CL 68:5

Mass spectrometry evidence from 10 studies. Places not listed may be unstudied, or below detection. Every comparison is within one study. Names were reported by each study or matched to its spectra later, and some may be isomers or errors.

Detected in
  eggs (Aedes albopictus) | 1 study
  Huh7 cells (Homo sapiens) | 1 study
  Huh-7 Lok cells (Homo sapiens) | 1 study
  GSC 8-11 cells (Homo sapiens) | 1 study
  BT-549 cells (Homo sapiens) | 1 study
  liver (Mus musculus) | 1 study
  skeletal muscle (Mus musculus) | 1 study
  RAW264.7 cells (Mus musculus) | 1 study
  kidney (Mus musculus) | 1 study
  retina (Mus musculus) | 1 study
  inguinal adipose tissue (Mus musculus) | 1 study
  perigonadal adipose tissue (Mus musculus) | 1 study

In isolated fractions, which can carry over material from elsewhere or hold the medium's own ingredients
  RAW264.7 cells, mitochondria (Mus musculus) | 1 study
  RAW264.7 cells, nucleus (Mus musculus) | 1 study
  RAW264.7 cells, plasma membrane (Mus musculus) | 1 study